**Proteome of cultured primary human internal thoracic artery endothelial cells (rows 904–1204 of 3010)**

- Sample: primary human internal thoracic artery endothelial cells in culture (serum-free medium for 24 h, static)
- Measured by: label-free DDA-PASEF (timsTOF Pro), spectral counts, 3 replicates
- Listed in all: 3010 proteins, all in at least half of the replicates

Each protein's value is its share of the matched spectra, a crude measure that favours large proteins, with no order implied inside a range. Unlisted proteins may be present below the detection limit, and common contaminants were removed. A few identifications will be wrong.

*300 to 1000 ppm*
gene,name
A0A0B4J2D5,
ADPGK,ADP-dependent glucokinase
AGK,"Acylglycerol kinase, mitochondrial"
AHCYL1,S-adenosylhomocysteine hydrolase-like protein 1
AHSA1,Activator of 90 kDa heat shock protein ATPase homolog 1
ANP32B,Acidic leucine-rich nuclear phosphoprotein 32 family member B
ANXA11,Annexin A11
ARF6,ADP-ribosylation factor 6
ARHGAP18,Rho GTPase-activating protein 18
ARL8A,ADP-ribosylation factor-like protein 8A
ATIC,Bifunctional purine biosynthesis protein ATIC
BLVRB,Flavin reductase (NADPH)
BSG,Basigin
BZW1,eIF5-mimic protein 2
CAMK2D,Calcium/calmodulin-dependent protein kinase type II subunit delta
CHP1,Calcineurin B homologous protein 1
CMPK1,UMP-CMP kinase
CRYL1,Lambda-crystallin homolog
DOCK6,Dedicator of cytokinesis protein 6
ECH1,"Delta(3,5)-Delta(2,4)-dienoyl-CoA isomerase, mitochondrial"
EIF2A,Eukaryotic translation initiation factor 2A
EPHX1,Epoxide hydrolase 1
ERAP2,Endoplasmic reticulum aminopeptidase 2
ETHE1,"Persulfide dioxygenase ETHE1, mitochondrial"
FXR1,RNA-binding protein FXR1
GALK1,Galactokinase
GET3,ATPase GET3
GFM1,"Elongation factor G, mitochondrial"
GLOD4,Glyoxalase domain-containing protein 4
GSTK1,Glutathione S-transferase kappa 1
H1-10,Histone H1.10
HADH,"Hydroxyacyl-coenzyme A dehydrogenase, mitochondrial"
HDGFL2,Hepatoma-derived growth factor-related protein 2
HEXA,Beta-hexosaminidase subunit alpha
IDE,Insulin-degrading enzyme
IKBIP,Inhibitor of nuclear factor kappa-B kinase-interacting protein
IPO4,Importin-4
LAMB2,Laminin subunit beta-2
MAPK1,Mitogen-activated protein kinase 1
MGST3,"Glutathione S-transferase 3, mitochondrial"
MMS19,MMS19 nucleotide excision repair protein homolog
MTHFD1L,"Monofunctional C1-tetrahydrofolate synthase, mitochondrial"
NNMT,Nicotinamide N-methyltransferase
NUDT5,ADP-sugar pyrophosphatase
PCBP2,Poly(rC)-binding protein 2
PCMT1,Protein-L-isoaspartate(D-aspartate) O-methyltransferase
PMPCB,Mitochondrial-processing peptidase subunit beta
PPP5C,Serine/threonine-protein phosphatase 5
PPP6C,Serine/threonine-protein phosphatase 6 catalytic subunit
PRPF19,Pre-mRNA-processing factor 19
PSMA4,Proteasome subunit alpha type-4
PSMB6,Proteasome subunit beta type-6
PSMD8,26S proteasome non-ATPase regulatory subunit 8
RAD23B,UV excision repair protein RAD23 homolog B
RAP1B,Ras-related protein Rap-1b
RO60,RNA-binding protein RO60
RPL18,Large ribosomal subunit protein eL18
RPL22,Large ribosomal subunit protein eL22
RPL23A,Large ribosomal subunit protein uL23
RPL27,Large ribosomal subunit protein eL27
RPL27A,Large ribosomal subunit protein uL15
RPS13,Small ribosomal subunit protein uS15
RPS17,Small ribosomal subunit protein eS17
RTN4,Reticulon-4
SF3B5,Splicing factor 3B subunit 5
SGSH,N-sulphoglucosamine sulphohydrolase
SRM,Spermidine synthase
SRP14,Signal recognition particle 14 kDa protein
STRN,Striatin
TMX1,Thioredoxin-related transmembrane protein 1
TPM1,Tropomyosin alpha-1 chain
TRIM16,Tripartite motif-containing protein 16
TSG101,Tumor susceptibility gene 101 protein
UBA2,SUMO-activating enzyme subunit 2
UCHL3,Ubiquitin carboxyl-terminal hydrolase isozyme L3
UFL1,E3 UFM1-protein ligase 1
UNC45A,Protein unc-45 homolog A

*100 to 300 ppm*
gene,protein_name
ABCE1,ATP-binding cassette sub-family E member 1
ABRACL,Costars family protein ABRACL
ACAA1,"3-ketoacyl-CoA thiolase, peroxisomal"
ACAD9,"Complex I assembly factor ACAD9, mitochondrial"
ACBD3,Golgi resident protein GCP60
ACE,Angiotensin-converting enzyme
ACOT7,Cytosolic acyl coenzyme A thioester hydrolase
ADRM1,Proteasomal ubiquitin receptor ADRM1
AFDN,Afadin
AIFM1,"Apoptosis-inducing factor 1, mitochondrial"
AIMP2,Aminoacyl tRNA synthase complex-interacting multifunctional protein 2
AK2,"Adenylate kinase 2, mitochondrial"
AP3B1,AP-3 complex subunit beta-1
API5,Apoptosis inhibitor 5
ARPC3,Actin-related protein 2/3 complex subunit 3
ARPC4,Actin-related protein 2/3 complex subunit 4
ARSA,Arylsulfatase A
ASAH1,Acid ceramidase
ATP5MG,"ATP synthase F(0) complex subunit g, mitochondrial"
ATP6V0D1,V-type proton ATPase subunit d 1
ATP6V1C1,V-type proton ATPase subunit C 1
BAG3,BAG family molecular chaperone regulator 3
BPNT1,"3'(2'),5'-bisphosphate nucleotidase 1"
CARM1,Histone-arginine methyltransferase CARM1
CASP3,Caspase-3
CD44,CD44 antigen
CD55,Complement decay-accelerating factor
CD81,CD81 antigen
CEP170,Centrosomal protein of 170 kDa
CLINT1,Clathrin interactor 1
CNBP,CCHC-type zinc finger nucleic acid binding protein
CNPY4,Protein canopy homolog 4
COLGALT1,Procollagen galactosyltransferase 1
COPS2,COP9 signalosome complex subunit 2
COPS5,COP9 signalosome complex subunit 5
CORO1B,Coronin-1B
COX4I1,"Cytochrome c oxidase subunit 4 isoform 1, mitochondrial"
COX5B,"Cytochrome c oxidase subunit 5B, mitochondrial"
CPPED1,Serine/threonine-protein phosphatase CPPED1
CPSF6,Cleavage and polyadenylation specificity factor subunit 6
CPSF7,Cleavage and polyadenylation specificity factor subunit 7
CRIP2,Cysteine-rich protein 2
CRK,Adapter molecule crk
CSNK2B,Casein kinase II subunit beta
CTBP1,C-terminal-binding protein 1
CTSZ,Cathepsin Z
CUL2,Cullin-2
DAZAP1,DAZ-associated protein 1
DBN1,Drebrin
DDAH2,Putative hydrolase DDAH2
DDX21,Nucleolar RNA helicase 2
DDX46,Probable ATP-dependent RNA helicase DDX46
DEK,Protein DEK
DNAJB11,DnaJ homolog subfamily B member 11
DNAJC8,DnaJ homolog subfamily C member 8
DNPEP,Aspartyl aminopeptidase
DPY30,Protein dpy-30 homolog
DTYMK,Thymidylate kinase
EFHD2,EF-hand domain-containing protein D2
EIF1AX,"Eukaryotic translation initiation factor 1A, X-chromosomal"
EPHA2,Ephrin type-A receptor 2
ETF1,Eukaryotic peptide chain release factor subunit 1
ETFDH,"Electron transfer flavoprotein-ubiquinone oxidoreductase, mitochondrial"
FAF2,FAS-associated factor 2
FDXR,"NADPH:adrenodoxin oxidoreductase, mitochondrial"
FIS1,Mitochondrial fission 1 protein
FKBP9,Peptidyl-prolyl cis-trans isomerase FKBP9
FSTL1,Follistatin-related protein 1
GAA,Lysosomal alpha-glucosidase
GDF15,Growth/differentiation factor 15
GGH,Gamma-glutamyl hydrolase
GIMAP4,GTPase IMAP family member 4
GLRX3,Glutaredoxin-3
GMPPB,Mannose-1-phosphate guanylyltransferase catalytic subunit beta
GNA11,Guanine nucleotide-binding protein subunit alpha-11
GUK1,Guanylate kinase
H1-0,Histone H1.0
H3C1,Histone H3.1
HCLS1,Hematopoietic lineage cell-specific protein
HEBP1,Heme-binding protein 1
HEBP2,Heme-binding protein 2
HIBCH,"3-hydroxyisobutyryl-CoA hydrolase, mitochondrial"
HIP1R,Huntingtin-interacting protein 1-related protein
HLA-B,"HLA class I histocompatibility antigen, B alpha chain"
HMGB2,High mobility group protein B2
HNRNPF,Heterogeneous nuclear ribonucleoprotein F
HNRNPH3,Heterogeneous nuclear ribonucleoprotein H3
HOMER3,Homer protein homolog 3
HYI,Putative hydroxypyruvate isomerase
ICAM1,Intercellular adhesion molecule 1
IGF2BP2,Insulin-like growth factor 2 mRNA-binding protein 2
IGFBP7,Insulin-like growth factor-binding protein 7
ITPR3,"Inositol 1,4,5-trisphosphate-gated calcium channel ITPR3"
KPNA1,Importin subunit alpha-5
KPNA3,Importin subunit alpha-4
LARP1,La-related protein 1
MCTS1,Malignant T-cell-amplified sequence 1
METAP1,Methionine aminopeptidase 1
MPST,3-mercaptopyruvate sulfurtransferase
MRPL12,Large ribosomal subunit protein bL12m
MTAP,S-methyl-5'-thioadenosine phosphorylase
MTCH2,Mitochondrial carrier homolog 2
MTPN,Myotrophin
MYDGF,Myeloid-derived growth factor
NACA,"Nascent polypeptide-associated complex subunit alpha, muscle-specific form"
NAE1,NEDD8-activating enzyme E1 regulatory subunit
NASP,Nuclear autoantigenic sperm protein
NAXE,NAD(P)H-hydrate epimerase
NDUFA8,NADH dehydrogenase [ubiquinone] 1 alpha subcomplex subunit 8
NDUFAB1,"Acyl carrier protein, mitochondrial"
NDUFB10,NADH dehydrogenase [ubiquinone] 1 beta subcomplex subunit 10
NDUFS3,"NADH dehydrogenase [ubiquinone] iron-sulfur protein 3, mitochondrial"
NDUFS5,NADH dehydrogenase [ubiquinone] iron-sulfur protein 5
NIPSNAP1,Protein NipSnap homolog 1
NLN,"Neurolysin, mitochondrial"
NUDCD1,NudC domain-containing protein 1
OCIAD1,OCIA domain-containing protein 1
OCIAD2,OCIA domain-containing protein 2
OPTN,Optineurin
PAFAH1B1,Platelet-activating factor acetylhydrolase IB subunit beta
PAFAH1B3,Platelet-activating factor acetylhydrolase IB subunit alpha1
PALD1,Paladin
PBXIP1,Pre-B-cell leukemia transcription factor-interacting protein 1
PDXK,Pyridoxal kinase
PEA15,Astrocytic phosphoprotein PEA-15
PFDN5,Prefoldin subunit 5
PFKM,"ATP-dependent 6-phosphofructokinase, muscle type"
PHPT1,14 kDa phosphohistidine phosphatase
PIGS,GPI-anchor transamidase component PIGS
PITPNA,Phosphatidylinositol transfer protein alpha isoform
PLBD2,Putative phospholipase B-like 2
PNPO,Pyridoxine-5'-phosphate oxidase
POR,NADPH--cytochrome P450 reductase
PPP1R7,Protein phosphatase 1 regulatory subunit 7
PPT1,Palmitoyl-protein thioesterase 1
PREP,Prolyl endopeptidase
PRKACA,cAMP-dependent protein kinase catalytic subunit alpha
PRKAR2B,cAMP-dependent protein kinase type II-beta regulatory subunit
PRMT5,Protein arginine N-methyltransferase 5
PRPS1,Ribose-phosphate pyrophosphokinase 1
PSIP1,PC4 and SFRS1-interacting protein
PSMB2,Proteasome subunit beta type-2
PSMB7,Proteasome subunit beta type-7
PSME3,Proteasome activator complex subunit 3
PTGES2,Prostaglandin E synthase 2
PTGES3,Prostaglandin E synthase 3
PTGFRN,Prostaglandin F2 receptor negative regulator
PTK2,Focal adhesion kinase 1
PTPN11,Tyrosine-protein phosphatase non-receptor type 11
PUF60,Poly(U)-binding-splicing factor PUF60
PWP1,Periodic tryptophan protein 1 homolog
QKI,KH domain-containing RNA-binding protein QKI
RAB1B,Ras-related protein Rab-1B
RAB2A,Ras-related protein Rab-2A
RAB35,Ras-related protein Rab-35
RANBP1,Ran-specific GTPase-activating protein
RBM4,RNA-binding protein 4
RBMX,"RNA-binding motif protein, X chromosome"
RPL11,Large ribosomal subunit protein uL5
RPL12,Large ribosomal subunit protein uL11
RPL14,Large ribosomal subunit protein eL14
RPL19,Large ribosomal subunit protein eL19
RPL21,Large ribosomal subunit protein eL21
RPS16,Small ribosomal subunit protein uS9
RPS18,Small ribosomal subunit protein uS13
RPS20,Small ribosomal subunit protein uS10
RPS25,Small ribosomal subunit protein eS25
RSL1D1,Ribosomal L1 domain-containing protein 1
SAE1,SUMO-activating enzyme subunit 1
SARNP,SAP domain-containing ribonucleoprotein
SBDS,Ribosome maturation protein SBDS
SCRN1,Secernin-1
SDHB,"Succinate dehydrogenase [ubiquinone] iron-sulfur subunit, mitochondrial"
SEC23IP,SEC23-interacting protein
SEPHS1,"Selenide, water dikinase 1"
SET,Protein SET
SF3A2,Splicing factor 3A subunit 2
SF3A3,Splicing factor 3A subunit 3
SFXN1,Sideroflexin-1
SH3GL1,Endophilin-A2
SIAE,Sialate O-acetylesterase
SLC25A6,ADP/ATP translocase 3
SNRNP40,U5 small nuclear ribonucleoprotein 40 kDa protein
SNRPA1,U2 small nuclear ribonucleoprotein A'
SNRPD2,Small nuclear ribonucleoprotein Sm D2
SNRPD3,Small nuclear ribonucleoprotein Sm D3
SNU13,NHP2-like protein 1
SNX2,Sorting nexin-2
SNX6,Sorting nexin-6
SNX9,Sorting nexin-9
SORD,Sorbitol dehydrogenase
SPCS2,Signal peptidase complex subunit 2
SPTLC2,Serine palmitoyltransferase 2
SRPRA,Signal recognition particle receptor subunit alpha
SRRM1,Serine/arginine repetitive matrix protein 1
SRRM2,Serine/arginine repetitive matrix protein 2
SRSF9,Serine/arginine-rich splicing factor 9
SSBP1,"Single-stranded DNA-binding protein, mitochondrial"
STAU1,Double-stranded RNA-binding protein Staufen homolog 1
STK24,Serine/threonine-protein kinase 24
STT3A,Dolichyl-diphosphooligosaccharide--protein glycosyltransferase subunit STT3A
STT3B,Dolichyl-diphosphooligosaccharide--protein glycosyltransferase subunit STT3B
STX4,Syntaxin-4
SUB1,Activated RNA polymerase II transcriptional coactivator p15
SUCLG1,"Succinate--CoA ligase [ADP/GDP-forming] subunit alpha, mitochondrial"
SUPT16H,FACT complex subunit SPT16
TFAM,"Transcription factor A, mitochondrial"
TFPI,Tissue factor pathway inhibitor
TMED7,Transmembrane emp24 domain-containing protein 7
TNKS1BP1,182 kDa tankyrase-1-binding protein
TPD52,Tumor protein D52
TPT1,Translationally-controlled tumor protein
U2AF2,Splicing factor U2AF 65 kDa subunit
UAP1L1,UDP-N-acetylhexosamine pyrophosphorylase-like protein 1
UBE2I,SUMO-conjugating enzyme UBC9
UBE2N,Ubiquitin-conjugating enzyme E2 N
UBQLN2,Ubiquilin-2
UBR4,E3 ubiquitin-protein ligase UBR4
VAMP3,Vesicle-associated membrane protein 3
VBP1,Prefoldin subunit 3
VPS16,Vacuolar protein sorting-associated protein 16 homolog
YES1,Tyrosine-protein kinase Yes
ZC3HAV1,Zinc finger CCCH-type antiviral protein 1
ZNF185,Zinc finger protein 185